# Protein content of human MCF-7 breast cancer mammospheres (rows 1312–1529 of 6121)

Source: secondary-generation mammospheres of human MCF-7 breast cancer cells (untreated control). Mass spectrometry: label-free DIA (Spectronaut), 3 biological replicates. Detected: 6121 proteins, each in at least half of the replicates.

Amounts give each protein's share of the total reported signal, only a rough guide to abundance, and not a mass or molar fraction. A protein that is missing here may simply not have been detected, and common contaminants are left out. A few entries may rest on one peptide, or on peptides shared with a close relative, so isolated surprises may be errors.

| Rank | Gene name | Description | Amount (ppm) |
| --- | --- | --- | --- |
| 1312 | ACOX3 | Peroxisomal acyl-coenzyme A oxidase 3 | 120 |
| 1313 | MRPS5 | Small ribosomal subunit protein uS5m | 120 |
| 1314 | WASHC3 | WASH complex subunit 3 | 120 |
| 1315 | SEC63 | Translocation protein SEC63 homolog | 120 |
| 1316 | MRPL11 | Large ribosomal subunit protein uL11m | 120 |
| 1317 | FAM114A1 | Protein NOXP20 | 120 |
| 1318 | OVCA2 | Esterase OVCA2 | 120 |
| 1319 | PPM1A | Protein phosphatase 1A | 120 |
| 1320 | MRPS15 | Small ribosomal subunit protein uS15m | 120 |
| 1321 | NAXE | NAD(P)H-hydrate epimerase | 120 |
| 1322 | RCN1 | Reticulocalbin-1 | 120 |
| 1323 | PPP2R2A | Serine/threonine-protein phosphatase 2A 55 kDa regulatory subunit B alpha isoform | 120 |
| 1324 | MSH2 | DNA mismatch repair protein Msh2 | 120 |
| 1325 | VAMP7 | Vesicle-associated membrane protein 7 | 120 |
| 1326 | MRPL46 | Large ribosomal subunit protein mL46 | 120 |
| 1327 | CYB561 | Transmembrane ascorbate-dependent reductase CYB561 | 120 |
| 1328 | DIDO1 | Death-inducer obliterator 1 | 120 |
| 1329 | ARMCX3 | Armadillo repeat-containing X-linked protein 3 | 120 |
| 1330 | BPNT2 | Golgi-resident adenosine 3',5'-bisphosphate 3'-phosphatase | 120 |
| 1331 | STAM2 | Signal transducing adapter molecule 2 | 120 |
| 1332 | SEPHS1 | Selenide, water dikinase 1 | 120 |
| 1333 | TCAF1 | TRPM8 channel-associated factor 1 | 120 |
| 1334 | EED | Polycomb protein EED | 120 |
| 1335 | BLVRB | Flavin reductase (NADPH) | 120 |
| 1336 | PTPN6 | Tyrosine-protein phosphatase non-receptor type 6 | 120 |
| 1337 | UBE4A | Ubiquitin conjugation factor E4 A | 120 |
| 1338 | HSPA2 | Heat shock-related 70 kDa protein 2 | 120 |
| 1339 | ABHD16A | Phosphatidylserine lipase ABHD16A | 120 |
| 1340 | SRSF9 | Serine/arginine-rich splicing factor 9 | 120 |
| 1341 | ARAP2 | Arf-GAP with Rho-GAP domain, ANK repeat and PH domain-containing protein 2 | 120 |
| 1342 | STON1 | Stonin-1 | 120 |
| 1343 | AHCYL2 | Adenosylhomocysteinase 3 | 120 |
| 1344 | VASP | Vasodilator-stimulated phosphoprotein | 120 |
| 1345 | SYPL1 | Synaptophysin-like protein 1 | 120 |
| 1346 | PNPT1 | Polyribonucleotide nucleotidyltransferase 1, mitochondrial | 120 |
| 1347 | RABGAP1 | Rab GTPase-activating protein 1 | 120 |
| 1348 | TMEM187 | Transmembrane protein 187 | 120 |
| 1349 | PLXNB2 | Plexin-B2 | 120 |
| 1350 | SLC37A4 | Glucose-6-phosphate exchanger SLC37A4 | 120 |
| 1351 | DNAJC13 | DnaJ homolog subfamily C member 13 | 120 |
| 1352 | CPSF1 | Cleavage and polyadenylation specificity factor subunit 1 | 120 |
| 1353 | WDR5 | WD repeat-containing protein 5 | 120 |
| 1354 | ACOT7 | Cytosolic acyl coenzyme A thioester hydrolase | 120 |
| 1355 | PPP3CA | Protein phosphatase 3 catalytic subunit alpha | 120 |
| 1356 | NDUFS5 | NADH dehydrogenase [ubiquinone] iron-sulfur protein 5 | 110 |
| 1357 | PMPCB | Mitochondrial-processing peptidase subunit beta | 110 |
| 1358 | TXNDC9 | Thioredoxin domain-containing protein 9 | 110 |
| 1359 | KIAA2013 | Uncharacterized protein KIAA2013 | 110 |
| 1360 | LSR | Lipolysis-stimulated lipoprotein receptor | 110 |
| 1361 | NAA15 | N-alpha-acetyltransferase 15, NatA auxiliary subunit | 110 |
| 1362 | NOP2 | 28S rRNA (cytosine(4447)-C(5))-methyltransferase | 110 |
| 1363 | NUP153 | Nuclear pore complex protein Nup153 | 110 |
| 1364 | TIAL1 | Nucleolysin TIAR | 110 |
| 1365 | HLTF | Helicase-like transcription factor | 110 |
| 1366 | TMEM181 | Transmembrane protein 181 | 110 |
| 1367 | BPHL | Serine hydrolase BPHL | 110 |
| 1368 | RPS6KA4 | Ribosomal protein S6 kinase alpha-4 | 110 |
| 1369 | TBC1D9B | TBC1 domain family member 9B | 110 |
| 1370 | YIPF6 | Protein YIPF6 | 110 |
| 1371 | ATP6V0C | V-type proton ATPase proteolipid subunit | 110 |
| 1372 | IRF2BP1 | Interferon regulatory factor 2-binding protein 1 | 110 |
| 1373 | TRAPPC5 | Trafficking protein particle complex subunit 5 | 110 |
| 1374 | SRSF11 | Serine/arginine-rich splicing factor 11 | 110 |
| 1375 | SLC25A20 | Mitochondrial carnitine/acylcarnitine carrier protein | 110 |
| 1376 | MAD2L1 | Mitotic spindle assembly checkpoint protein MAD2A | 110 |
| 1377 | NELFCD | Negative elongation factor C/D | 110 |
| 1378 | COX7A2L | Cytochrome c oxidase subunit 7A2-like, mitochondrial | 110 |
| 1379 | POLE3 | DNA polymerase epsilon subunit 3 | 110 |
| 1380 | MRPL9 | Large ribosomal subunit protein bL9m | 110 |
| 1381 | EPN1 | Epsin-1 | 110 |
| 1382 | NUP133 | Nuclear pore complex protein Nup133 | 110 |
| 1383 | ABCE1 | ATP-binding cassette sub-family E member 1 | 110 |
| 1384 | DNASE2 | Deoxyribonuclease-2-alpha | 110 |
| 1385 | TMEM167B | Protein kish-B | 110 |
| 1386 | PRKAA1 | 5'-AMP-activated protein kinase catalytic subunit alpha-1 | 110 |
| 1387 | FAM98B | Protein FAM98B | 110 |
| 1388 | COX14 | Cytochrome c oxidase assembly protein COX14 | 110 |
| 1389 | MSMO1 | Methylsterol monooxygenase 1 | 110 |
| 1390 | UFC1 | Ubiquitin-fold modifier-conjugating enzyme 1 | 110 |
| 1391 | ARHGEF16 | Rho guanine nucleotide exchange factor 16 | 110 |
| 1392 | SELENOS | Selenoprotein S | 110 |
| 1393 | RPS15A | Small ribosomal subunit protein uS8 | 110 |
| 1394 | URM1 | Ubiquitin-related modifier 1 | 110 |
| 1395 | PKLR | Pyruvate kinase PKLR | 110 |
| 1396 | PRRC2A | Protein PRRC2A | 110 |
| 1397 | NPM3 | Nucleoplasmin-3 | 110 |
| 1398 | DNAJA3 | DnaJ homolog subfamily A member 3, mitochondrial | 110 |
| 1399 | MRPS6 | Small ribosomal subunit protein bS6m | 110 |
| 1400 | ATAD3A | ATPase family AAA domain-containing protein 3A | 110 |
| 1401 | TCERG1 | Transcription elongation regulator 1 | 110 |
| 1402 | G6PC3 | Glucose-6-phosphatase 3 | 110 |
| 1403 | TACSTD2 | Tumor-associated calcium signal transducer 2 | 110 |
| 1404 | MRPL38 | Large ribosomal subunit protein mL38 | 110 |
| 1405 | NUDT21 | Cleavage and polyadenylation specificity factor subunit 5 | 110 |
| 1406 | HNRNPUL2 | Heterogeneous nuclear ribonucleoprotein U-like protein 2 | 110 |
| 1407 | HDHD5 | Haloacid dehalogenase-like hydrolase domain-containing 5 | 110 |
| 1408 | NHP2 | H/ACA ribonucleoprotein complex subunit 2 | 110 |
| 1409 | PDE6D | Retinal rod rhodopsin-sensitive cGMP 3',5'-cyclic phosphodiesterase subunit delta | 110 |
| 1410 | TRAV7 | T cell receptor alpha variable 7 | 110 |
| 1411 | FOXK1 | Forkhead box protein K1 | 110 |
| 1412 | SLC35E1 | Solute carrier family 35 member E1 | 110 |
| 1413 | PREPL | Prolyl endopeptidase-like | 110 |
| 1414 | TMEM192 | Transmembrane protein 192 | 110 |
| 1415 | DCPS | m7GpppX diphosphatase | 110 |
| 1416 | RNASEH2C | Ribonuclease H2 subunit C | 110 |
| 1417 | ABRACL | Costars family protein ABRACL | 110 |
| 1418 | ZW10 | Centromere/kinetochore protein zw10 homolog | 110 |
| 1419 | XRCC4 | DNA repair protein XRCC4 | 110 |
| 1420 | DHRS7 | Dehydrogenase/reductase SDR family member 7 | 110 |
| 1421 | AGL | Glycogen debranching enzyme | 110 |
| 1422 | AGR2 | Anterior gradient protein 2 homolog | 110 |
| 1423 | HMGCS2 | Hydroxymethylglutaryl-CoA synthase, mitochondrial | 110 |
| 1424 | AIFM2 | Ferroptosis suppressor protein 1 | 110 |
| 1425 | NCAPD2 | Condensin complex subunit 1 | 110 |
| 1426 | MRPL54 | Large ribosomal subunit protein mL54 | 110 |
| 1427 | MAPRE3 | Microtubule-associated protein RP/EB family member 3 | 110 |
| 1428 | CHCHD1 | Small ribosomal subunit protein mS37 | 110 |
| 1429 | HM13 | Signal peptide peptidase | 110 |
| 1430 | EIF2B4 | Translation initiation factor eIF2B subunit delta | 110 |
| 1431 | EXOC8 | Exocyst complex component 8 | 110 |
| 1432 | GPHN | Gephyrin | 110 |
| 1433 | TIMM44 | Mitochondrial import inner membrane translocase subunit TIM44 | 110 |
| 1434 | RFT1 | Man(5)GlcNAc(2)-PP-dolichol translocation protein RFT1 | 110 |
| 1435 | JAGN1 | Protein jagunal homolog 1 | 110 |
| 1436 | TRAPPC1 | Trafficking protein particle complex subunit 1 | 110 |
| 1437 | SRSF10 | Serine/arginine-rich splicing factor 10 | 110 |
| 1438 | EFHD2 | EF-hand domain-containing protein D2 | 110 |
| 1439 | ZRANB2 | Zinc finger Ran-binding domain-containing protein 2 | 110 |
| 1440 | ISYNA1 | Inositol-3-phosphate synthase 1 | 110 |
| 1441 | CADPS2 | Calcium-dependent secretion activator 2 | 110 |
| 1442 | RPS6KA1 | Ribosomal protein S6 kinase alpha-1 | 110 |
| 1443 | POLR2A | DNA-directed RNA polymerase II subunit RPB1 | 110 |
| 1444 | ABRAXAS2 | BRISC complex subunit Abraxas 2 | 110 |
| 1445 | SEPTIN10 | Septin-10 | 110 |
| 1446 | PCP4 | Calmodulin regulator protein PCP4 | 110 |
| 1447 | GHDC | GH3 domain-containing protein | 110 |
| 1448 | CTR9 | RNA polymerase-associated protein CTR9 homolog | 110 |
| 1449 | RRP1 | Ribosomal RNA processing protein 1 homolog A | 110 |
| 1450 | CEPT1 | Choline/ethanolaminephosphotransferase 1 | 110 |
| 1451 | NHERF2 | Na(+)/H(+) exchange regulatory cofactor NHE-RF2 | 110 |
| 1452 | SLC67A1 | Solute carrier family 67 member A1 | 110 |
| 1453 | GTPBP4 | GTP-binding protein 4 | 100 |
| 1454 | HIP1R | Huntingtin-interacting protein 1-related protein | 100 |
| 1455 | TRAM1 | Translocating chain-associated membrane protein 1 | 100 |
| 1456 | LAGE3 | EKC/KEOPS complex subunit LAGE3 | 100 |
| 1457 | PDCL3 | Phosducin-like protein 3 | 100 |
| 1458 | RAB5C | Ras-related protein Rab-5C | 100 |
| 1459 | DRG1 | Developmentally-regulated GTP-binding protein 1 | 100 |
| 1460 | SEC61G | Protein transport protein Sec61 subunit gamma | 100 |
| 1461 | SUPT16H | FACT complex subunit SPT16 | 100 |
| 1462 | TOMM6 | Mitochondrial import receptor subunit TOM6 homolog | 100 |
| 1463 | HMGCL | Hydroxymethylglutaryl-CoA lyase, mitochondrial | 100 |
| 1464 | TJP3 | Tight junction protein ZO-3 | 100 |
| 1465 | PDCL | Phosducin-like protein | 100 |
| 1466 | NFKBIA | NF-kappa-B inhibitor alpha | 100 |
| 1467 | GAR1 | H/ACA ribonucleoprotein complex subunit 1 | 100 |
| 1468 | ODR4 | Protein odr-4 homolog | 100 |
| 1469 | SON | Protein SON | 100 |
| 1470 | CDK9 | Cyclin-dependent kinase 9 | 100 |
| 1471 | NUP205 | Nuclear pore complex protein Nup205 | 100 |
| 1472 | NFU1 | NFU1 iron-sulfur cluster scaffold homolog, mitochondrial | 100 |
| 1473 | UQCRB | Cytochrome b-c1 complex subunit 7 | 100 |
| 1474 | DDX18 | ATP-dependent RNA helicase DDX18 | 100 |
| 1475 | ZBTB10 | Zinc finger and BTB domain-containing protein 10 | 100 |
| 1476 | DHX29 | ATP-dependent RNA helicase DHX29 | 100 |
| 1477 | PRORP | Mitochondrial ribonuclease P catalytic subunit | 100 |
| 1478 | APEX1 | DNA repair nuclease/redox regulator APEX1 | 100 |
| 1479 | PPP1R13L | RelA-associated inhibitor | 100 |
| 1480 | PDF | Peptide deformylase, mitochondrial | 100 |
| 1481 | DNAJB11 | DnaJ homolog subfamily B member 11 | 100 |
| 1482 | SSNA1 | Microtubule nucleation factor SSNA1 | 100 |
| 1483 | CD99 | CD99 antigen | 100 |
| 1484 | APPL1 | DCC-interacting protein 13-alpha | 100 |
| 1485 | MRPS30 | Large ribosomal subunit protein mL65 | 100 |
| 1486 | SRR | Serine racemase | 100 |
| 1487 | PPP1R14B | Protein phosphatase 1 regulatory subunit 14B | 100 |
| 1488 | THNSL1 | Threonine synthase-like 1 | 100 |
| 1489 | EXOC1 | Exocyst complex component 1 | 100 |
| 1490 | NACC1 | Nucleus accumbens-associated protein 1 | 100 |
| 1491 | RAP1GDS1 | Rap1 GTPase-GDP dissociation stimulator 1 | 100 |
| 1492 | NUDT1 | Oxidized purine nucleoside triphosphate hydrolase | 100 |
| 1493 | MLEC | Malectin | 100 |
| 1494 | LSM2 | U6 snRNA-associated Sm-like protein LSm2 | 100 |
| 1495 | RPP38 | Ribonuclease P protein subunit p38 | 100 |
| 1496 | GOLGB1 | Golgin subfamily B member 1 | 100 |
| 1497 | GNL3 | Guanine nucleotide-binding protein-like 3 | 100 |
| 1498 | TSPO | Translocator protein | 100 |
| 1499 | IFI30 | Gamma-interferon-inducible lysosomal thiol reductase | 100 |
| 1500 | MRPS9 | Small ribosomal subunit protein uS9m | 100 |
| 1501 | KIF14 | Kinesin-like protein KIF14 | 100 |
| 1502 | NCAPG | Condensin complex subunit 3 | 100 |
| 1503 | TEAD3 | Transcriptional enhancer factor TEF-5 | 100 |
| 1504 | SNRPC | U1 small nuclear ribonucleoprotein C | 100 |
| 1505 | CWF19L1 | CWF19-like protein 1 | 100 |
| 1506 | CMC2 | COX assembly mitochondrial protein 2 homolog | 100 |
| 1507 | DHCR24 | Delta(24)-sterol reductase | 100 |
| 1508 | KYNU | Kynureninase | 100 |
| 1509 | RPAP3 | RNA polymerase II-associated protein 3 | 100 |
| 1510 | PICALM | Phosphatidylinositol-binding clathrin assembly protein | 100 |
| 1511 | IRF2BPL | Probable E3 ubiquitin-protein ligase IRF2BPL | 100 |
| 1512 | DUSP23 | Dual specificity protein phosphatase 23 | 100 |
| 1513 | ATP1B3 | Sodium/potassium-transporting ATPase subunit beta-3 | 100 |
| 1514 | DBR1 | Lariat debranching enzyme | 100 |
| 1515 | RAB8A | Ras-related protein Rab-8A | 100 |
| 1516 | IGFBP4 | Insulin-like growth factor-binding protein 4 | 100 |
| 1517 | FN3KRP | Ketosamine-3-kinase | 100 |
| 1518 | UBE2Z | Ubiquitin-conjugating enzyme E2 Z | 100 |
| 1519 | TRUB1 | Pseudouridylate synthase TRUB1 | 100 |
| 1520 | PDCD4 | Programmed cell death protein 4 | 100 |
| 1521 | DTD1 | D-aminoacyl-tRNA deacylase 1 | 100 |
| 1522 | WDHD1 | WD repeat and HMG-box DNA-binding protein 1 | 100 |
| 1523 | ARHGEF33 | Rho guanine nucleotide exchange factor 33 | 100 |
| 1524 | LACTB2 | Endoribonuclease LACTB2 | 100 |
| 1525 | WDR11 | WD repeat-containing protein 11 | 99 |
| 1526 | HEATR5B | HEAT repeat-containing protein 5B | 99 |
| 1527 | METTL13 | eEF1A lysine and N-terminal methyltransferase | 99 |
| 1528 | SUSD2 | Sushi domain-containing protein 2 | 99 |
| 1529 | MRPL57 | Large ribosomal subunit protein mL63 | 99 |